At1g30820 CTP synthase 1 in Arabidopsis thaliana [AT1G30820]

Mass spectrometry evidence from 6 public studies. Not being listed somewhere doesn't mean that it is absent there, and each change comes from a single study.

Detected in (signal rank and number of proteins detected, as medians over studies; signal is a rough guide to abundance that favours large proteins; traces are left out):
• mature pollen [#2100 of 3700 (1 study)]
• seedling [#3700 of 5600 (2 studies, 3300 to 4000)]

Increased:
• phosphate vs phosphate-starved — Arabidopsis thaliana suspension cell cultures — quantified only in phosphate (n=4)
• 10 mM KNO3 vs 1 mM KNO3, in Col-0 wild type — roots of 11-day-old Arabidopsis thaliana seedlings — 4.6x (n=4)
• 10 mM KNO3 vs 1 mM KNO3, in nlp7 mutant — roots of 11-day-old Arabidopsis thaliana seedlings — 2.6x (n=4)
• 10 mM KNO3 vs 1 mM KNO3, in anac mutant — roots of 11-day-old Arabidopsis thaliana seedlings — 3.3x (n=3)
• 96 h white light vs 0 h (etiolated) — whole seedlings of Arabidopsis thaliana Col-0 grown 3 days in the dark — 2x (n=3)

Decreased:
• nitrogen starvation vs control with nitrogen — Arabidopsis thaliana Col-0 plants — 2.3x (n=4)
• carbon starvation vs control with carbon, in atg5 knockout — Arabidopsis thaliana plants — 5.9x (n=4)
• nitrogen starvation vs control with nitrogen, in atg5 knockout — Arabidopsis thaliana plants — 3.7x (n=4)
• carbon starvation vs control with carbon, in atg7 knockout — Arabidopsis thaliana plants — 3.4x (n=4); this study has 2 more such comparisons